== Homo sapiens ROGDI – Protein rogdi homolog ==

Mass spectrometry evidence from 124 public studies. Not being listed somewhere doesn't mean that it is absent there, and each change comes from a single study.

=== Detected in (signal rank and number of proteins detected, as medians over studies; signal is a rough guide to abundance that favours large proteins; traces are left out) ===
- temporal cortex	rank 860 of 4800 (2 studies, 810 to 920)
- perirhinal cortex	rank 1200 of 4900 (1 study)
- cerebral cortex	rank 1300 of 5500 (5 studies, 620 to 2200)
- middle temporal gyrus	rank 1000 of 3200 (1 study)
- entorhinal cortex	rank 1300 of 4800 (1 study)
- prefrontal cortex	rank 1700 of 8500 (1 study)
- frontal cortex	rank 1200 of 3900 (4 studies, 950 to 2100)
- sensorimotor cortex	rank 1100 of 3200 (1 study)
- premotor cortex	rank 1300 of 3700 (1 study)
- CA1 region of hippocampus	rank 1600 of 5300 (1 study)
- parietal cortex	rank 1400 of 3700 (1 study)
- brain	rank 1600 of 4700 (5 studies, 1300 to 2400)
- brainstem	rank 1500 of 4000 (1 study)
- substantia nigra	rank 1700 of 5000 (2 studies, 1300 to 2200)
- white matter	rank 2100 of 6900 (1 study)
- Purkinje cells	rank 1500 of 3400 (1 study)
- dentate gyrus	rank 1800 of 4900 (1 study)
- temporal lobe	rank 1500 of 3800 (1 study)
- amygdala	rank 1100 of 1700 (1 study)
- occipital cortex	rank 1600 of 3800 (1 study)
- MO3.13 cells	rank 1200 of 2000 (1 study)
- iPSC-derived midbrain dopaminergic neurons	rank 2300 of 6800 (2 studies, 2200 to 2500)
- cerebellum	rank 1800 of 3700 (5 studies, 1100 to 2300)
- medulloblastoma	rank 2900 of 8200 (1 study)
- medulloblastoma tumor	rank 2900 of 8300 (1 study)
- pancreatic islets	rank 2700 of 6900 (1 study)
- hippocampus	rank 2200 of 4200 (3 studies, 1600 to 2200)
- induced neurons	rank 3100 of 7600 (3 studies, 2400 to 3100)
- iPSC-derived neurons	rank 3100 of 7500 (4 studies, 1700 to 5200)
- LNCaP AI cells	rank 3000 of 6700 (1 study)
- sperm	rank 3000 of 6800 (2 studies, 2600 to 3400)
- monocyte-derived macrophages	rank 3000 of 5700 (4 studies, 2200 to 3400)
- kidney	rank 2900 of 5400 (2 studies, 2900 to 3000)
- kidney tubules	rank 2800 of 5000 (1 study)
- cortical organoids	rank 3000 of 5500 (2 studies, 2700 to 3400)
- prostate cancer organoids	rank 3500 of 7100 (1 study)
- kidney tubulointerstitium	rank 3500 of 6800 (1 study)
- MCF-7 cells	rank 3700 of 7400 (5 studies, 3300 to 5900)
- cerebral organoids	rank 3700 of 7300 (2 studies, 3600 to 3800)
- iPSC-derived dopaminergic neurons	rank 4100 of 8800 (1 study)
- microglia	rank 3800 of 7200 (1 study)
- NCI-H2030 cells	rank 4000 of 7900 (1 study)
- Merkel cell carcinoma xenograft tumor (Homo sapiens with Mus musculus)	rank 4800 of 11000 (1 study)
- A431 cells	rank 4100 of 7900 (1 study)
- vertebra bone marrow	rank 3500 of 5400 (1 study)
- iPSC-derived neuronal cells	rank 4200 of 7600 (1 study)
- mammary xenograft tumor (Homo sapiens with Mus musculus)	rank 4300 of 8100 (1 study)
- SK-N-BE(2) cells	rank 4200 of 7600 (1 study)
- heart left ventricle	rank 3700 of 5500 (1 study)
- telencephalic organoids	rank 3800 of 5900 (1 study)
- iPSC-derived neural cells	rank 4500 of 8300 (1 study)
- retinal pigment epithelium	rank 4300 of 7100 (1 study)
- iPSC-derived macrophages	rank 4800 of 9100 (1 study)
- COR-L24 cells	rank 4800 of 8500 (1 study)
- HPAC cells	rank 4100 of 6100 (1 study)
- colorectal cancer organoids	rank 4200 of 6400 (1 study)
- hippocampal graft (Homo sapiens with Mus musculus)	rank 4600 of 7600 (1 study)
- Jurkat cells	rank 4600 of 7500 (2 studies)
- glioblastoma	rank 4900 of 8300 (2 studies, 3800 to 6100)
- LNCaP cells	rank 5100 of 8800 (1 study)
- lung	rank 5400 of 9800 (2 studies, 5000 to 5800)
- TT cells	rank 5000 of 8100 (1 study)
- K562 cells	rank 5000 of 7600 (2 studies, 4600 to 5300)
- SH-SY5Y cells	rank 5500 of 9400 (3 studies, 4600 to 6700)
- A549 cells	rank 5100 of 7900 (1 study)
- MV4-11 cells	rank 5300 of 8400 (2 studies, 5000 to 5500)
- NCI-H1975 cells	rank 5100 of 7900 (1 study)
- U937 cells	rank 5000 of 7300 (1 study)
- kidney tubular epithelial cells	rank 5600 of 9200 (1 study)
- Huh7 cells	rank 6100 of 11000 (1 study)
- leukemic stem/progenitor cells	rank 5200 of 7800 (1 study)
- SK-MEL-2 cells	rank 5400 of 8000 (1 study)
- induced pluripotent stem cells	rank 5400 of 8000 (5 studies, 3700 to 6700)
- HEK293T cells	rank 5800 of 8900 (2 studies, 5400 to 6100)
- SK-MEL-28 cells	rank 6400 of 11000 (1 study)
- BT-20 cells	rank 5600 of 8100 (1 study)
- ARPE-19 cells	rank 5700 of 8300 (1 study)
- U2OS cells	rank 5800 of 8700 (1 study)
- HEK293 cells	rank 5900 of 8900 (4 studies, 3800 to 6200)
- mobilized peripheral blood CD34+ cells	rank 5700 of 8300 (1 study)
- D283 Med cells	rank 6500 of 9600 (1 study)
- NCI-H660 cells	rank 6600 of 9500 (1 study)
- iPSC-derived cardiomyocytes	rank 7100 of 11000 (1 study)

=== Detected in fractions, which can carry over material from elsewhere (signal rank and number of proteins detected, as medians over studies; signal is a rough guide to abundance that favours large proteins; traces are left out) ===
- angular gyrus, Sarkosyl-soluble fraction	rank 1000 of 4000 (1 study)
- cerebral cortex, synaptoneurosomes	rank 1500 of 5400 (1 study)

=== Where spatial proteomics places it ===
- cytosol, including cytoskeleton	HCC827 cells, MCF7 cells, NCI-H322 cells
- cytosol	NCI-H727 cells

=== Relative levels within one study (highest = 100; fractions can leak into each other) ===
- MCF7 cells 100, HCC70 cells 88, SK-BR-3 cells 83, LCC2 cells 79, down to HCC1569 cells 51
- MDA-MB-453 cells 100, SUM185PE cells 94, HCC2157 cells 82, BT-549 cells 59, down to MDA-MB-468 cells 33
- ALL-PO cells 100, KARPAS-45 cells 100, Jurkat cells 85, Kasumi-10 cells 81, down to MN-60 cells 25
- MCF7 cells 100, NCI-H2030 cells 79, A431 cells 77, Jurkat cells 49, down to SK-MEL-147 cells 20

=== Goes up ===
- 22Rv1 prostate cancer cells vs benign RWPE-1 cells, both in MEM, in human 22Rv1 prostate cancer cells vs human RWPE-1 benign prostate epithelial cells: quantified only in 22Rv1 (n=3)
- cortical organoids (IDMA medium) vs undifferentiated iPSCs, in 10-week cortical organoids differentiated from human induced pluripotent stem cells vs human induced pluripotent stem cells (UCLiOO017-A-1 line): 5.3x (n=3)
- cortical organoids (BrainPhys medium) vs undifferentiated iPSCs, in 10-week cortical organoids differentiated from human induced pluripotent stem cells vs human induced pluripotent stem cells (UCLiOO017-A-1 line): 5.2x (n=3)
- 14 days of differentiation (PBS) vs undifferentiated, in human neural stem cells differentiated in culture for 14 days vs human neural stem cells in culture: 2.2x (n=3)
- Ngn2-induced neurons (18 days) vs hiPSCs, in human hiPSC-derived Ngn2-induced neurons vs human hiPSCs: 6.6x (n=2)
- day 2 vs day 0 of neuronal differentiation, in H9 human embryonic stem cells differentiating into induced neurons by NGN2 induction: 1.5x (n=2)
- day 4 vs day 0 of neuronal differentiation, in H9 human embryonic stem cells differentiating into induced neurons by NGN2 induction: 1.5x (n=2)
- day 6 vs day 0 of neuronal differentiation, in H9 human embryonic stem cells differentiating into induced neurons by NGN2 induction: 1.8x (n=2)
- day 8 vs day 0 of neuronal differentiation, in H9 human embryonic stem cells differentiating into induced neurons by NGN2 induction: 2.1x (n=2); this study has 2 more such comparisons
- 9 days of differentiation vs undifferentiated iPSCs, in human iPSC-derived NGN2-induced glial-free excitatory neurons (igNeurons) differentiated from iPSCs: 3.9x (n=3)
- day 15 vs day 9 of differentiation, in human iPSC-derived NGN2-induced glial-free excitatory neurons (igNeurons) differentiated from iPSCs: 1.7x (n=3)
- day 40 neurons vs undifferentiated iPSCs, in human iPSC-derived NGN2-induced glial-free excitatory neurons (igNeurons) differentiated from iPSCs: 9.9x (n=3)
- day 7 of neuronal induction vs undifferentiated iPSCs, in human iPSC-derived cells carrying doxycycline-inducible NGN2, cultured feeder-free: 7.8x (n=3)
- day 14 of neuronal induction vs undifferentiated iPSCs, in human iPSC-derived cells carrying doxycycline-inducible NGN2, cultured feeder-free: 9.8x (n=3)
- iPSC 201B7 vs parental dermal fibroblasts, in human induced pluripotent stem cells 201B7 vs human dermal fibroblasts HDF1388 in culture: 1.9x (n=3)
- day 7 of neuronal differentiation vs undifferentiated iPSCs, in human KOLF2.1J iPSCs differentiated into neurons in culture: 1.9x (n=5)
- day 10 of neuronal differentiation vs undifferentiated iPSCs, in human KOLF2.1J iPSCs differentiated into neurons in culture: 2.7x (n=5)
- day 14 of neuronal differentiation vs undifferentiated iPSCs, in human KOLF2.1J iPSCs differentiated into neurons in culture: 3.6x (n=5)
- day 21 of neuronal differentiation vs undifferentiated iPSCs, in human KOLF2.1J iPSCs differentiated into neurons in culture: 5.3x (n=5)
- day 28 of neuronal differentiation vs undifferentiated iPSCs, in human KOLF2.1J iPSCs differentiated into neurons in culture: 5.7x (n=5)
- day 13 of differentiation vs day 0 iPSCs, in human Ff-I01 iPSCs differentiated into hepatocyte-like cells in 2D culture: 1.7x (n=3)
- day 21 of differentiation vs day 0 iPSCs, in human Ff-I01 iPSCs differentiated into hepatocyte-like cells in 2D culture: 1.7x (n=3)
- LNCaP prostate cancer cells vs benign RWPE-1 cells, both in MEM, in human LNCaP prostate cancer cells vs human RWPE-1 benign prostate epithelial cells: quantified only in LNCaP (n=3)
- day 15 of differentiation vs day 0, wild type, in human LUHMES cells differentiated towards neurons in culture: quantified only in WT day 15 (n=3)
- long-term estrogen-deprived (LTED) cells in their own estrogen-free medium vs parental cells in normal medium, in human MCF7 breast cancer cells: 2.1x (n=3)
- long-term estrogen deprivation vs parental regular medium, in human MCF7 breast cancer cells: 2.4x (n=3)
- PC3 prostate cancer cells vs benign RWPE-1 cells, both in MEM, in human PC3 prostate cancer cells vs human RWPE-1 benign prostate epithelial cells: quantified only in PC3 (n=3)
- day 3 vs day 0 of neuronal induction, 2D culture, in human ReNcell neural stem cells differentiated into neurons: 1.8x (n=2)
- day 8 vs day 0 of neuronal induction, 2D culture, in human ReNcell neural stem cells differentiated into neurons: 1.9x (n=2)
- day 18 vs day 0 of neuronal induction, 2D culture, in human ReNcell neural stem cells differentiated into neurons: 1.9x (n=2)
- PMA-differentiated M0 macrophages vs undifferentiated THP-1 monocytes, in PMA-differentiated human THP-1 macrophages vs human THP-1 cells: 1.7x (n=3)

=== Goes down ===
- hypoxia (1% O2, 1 week) vs normoxia (21% O2), in human HEK293 wild-type cells: quantified only in Normoxia (n=3)
- chronic heat stress 39 °C for 1 day vs 37 °C, wild type, in human HEK293T cells: 1.9x (n=3)
- tamoxifen-resistant (TAMR) vs parental, both serum-starved and unstimulated, in human MCF7 breast cancer cells: quantified only in parental 0 min (n=3)
- 10 µM TBBPA vs DMSO (8 days), in in vitro differentiated human SGBS adipocytes: 1.7x (n=4)
- temozolomide for 6 days vs untreated, in human U251 glioblastoma cells under continuous temozolomide treatment: quantified only in Day 0 (n=5)

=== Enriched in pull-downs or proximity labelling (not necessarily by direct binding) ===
- Sid bait pull-down vs resin without bait, monensin-treated cells, in Sid-bait resin pull-downs from human cultured cells: quantified only in monensin, Sid (n=3)

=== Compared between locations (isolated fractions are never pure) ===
- density fraction 4 (endo-lysosomal-enriched EVs) vs fraction 1 (plasma membrane-enriched EVs), in extracellular vesicles isolated by density gradient from postmortem brain tissue of individuals with Alzheimer's disease: 8.9x higher (n=8)
- density fraction 8 vs fraction 1, in extracellular vesicles isolated by density gradient from postmortem brain tissue of individuals with Alzheimer's disease: 11x higher (n=5)
- isolated cerebral vessels vs bulk cortical tissue, in cortical brain tissue of healthy adult humans: 2.2x lower (n=4)
- hiPS cells vs HEK293 cells, both carrying inducible KRAB-dCas9, in Homo sapiens: 13x lower (n=3)
- neurites vs somata, wild-type ZNF804A, in Homo sapiens iPSC-derived cortical neurons: 1.5x higher (n=5)
- islets vs exocrine tissue, non-pregnant, in Homo sapiens: 2.5x higher (n=6)
- white matter vs cortex in control brain, in laser-microdissected formalin-fixed post-mortem human brain tissue: 4.6x lower (n=3)